ABCF1 (ATP binding cassette subfamily F member 1) in Bos taurus

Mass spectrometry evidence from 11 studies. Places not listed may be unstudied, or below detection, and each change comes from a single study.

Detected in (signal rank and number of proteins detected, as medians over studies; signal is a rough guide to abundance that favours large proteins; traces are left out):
• MDBK cells (Bos taurus with Caprine alphaherpesvirus 1)	#670 of 3100 (1 study)
• MDBK cells	#670 of 3100 (1 study)
• blastocyst	#560 of 2200 (2 studies, 440 to 690)
• rumen epithelium	#730 of 3000 (1 study)
• granulosa cells	#880 of 4100 (1 study)
• 8-12 cell embryo	#680 of 1600 (1 study)
• testis	#1500 of 4400 (1 study)
• myoblasts	#1500 of 4800 (1 study)
• arcuate nucleus	#1500 of 4300 (1 study)
• anterior pituitary	#1500 of 3800 (1 study)
• 4-6 cell embryo	#1000 of 1600 (1 study)
• kidney	#2700 of 5200 (1 study)

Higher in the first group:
• blastocyst vs 8-12 cell stage — pools of 4 in vivo-developed embryos from Holstein donor cows — 6.8× (n=4)

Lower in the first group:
• conventional differentiation medium vs undifferentiated myoblasts in myoblast medium — primary bovine myoblast lines derived from skeletal muscle and expanded in culture — 1.6× (n=2)